## Ovis aries JEQ12_008269 Actin-related protein 2/3 complex subunit 4

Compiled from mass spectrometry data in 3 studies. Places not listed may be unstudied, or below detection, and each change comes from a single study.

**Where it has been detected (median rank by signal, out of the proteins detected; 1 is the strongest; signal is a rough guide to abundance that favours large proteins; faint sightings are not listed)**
* liver [#780 of 4800 (1 study)]
* lymphatic muscle cells [#460 of 770 (1 study)]

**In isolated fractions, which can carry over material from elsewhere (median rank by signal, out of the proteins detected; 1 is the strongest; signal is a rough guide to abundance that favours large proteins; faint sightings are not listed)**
* amniotic epithelial cells, microvesicle-depleted culture medium [#210 of 2100 (1 study)]
* amniotic epithelial cells, culture medium [#280 of 2400 (1 study)]